**Plasmodium falciparum Uncharacterized protein (PF3D7_1326500) [A0A5K1K847]**

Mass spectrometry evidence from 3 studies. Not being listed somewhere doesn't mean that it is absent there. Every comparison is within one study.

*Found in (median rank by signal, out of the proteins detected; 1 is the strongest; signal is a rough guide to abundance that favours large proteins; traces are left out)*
- gametocytes  no. 1800 of 4300 (1 study)
- stage V gametocytes  no. 1400 of 2300 (1 study)
- cultured cells  no. 2300 of 4100 (1 study)

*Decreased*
- Plasmodium falciparum parasites in cultured human red blood cells, whole cell lysate; GID2 knockout vs wild type: 1.6-fold (n=5)
- Plasmodium falciparum IGP2 gametocytes in cultured human red blood cells; DPL deletion vs wild type, day 12: 1.5-fold (n=4)

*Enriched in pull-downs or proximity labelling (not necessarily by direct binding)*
- streptavidin pull-downs from Plasmodium falciparum 3D7 blood-stage parasites expressing 2xFKBP-PfVAP and FRB-miniTurbo; rapalog-induced miniTurbo recruitment to PfVAP vs no rapalog: 4.2-fold (n=3)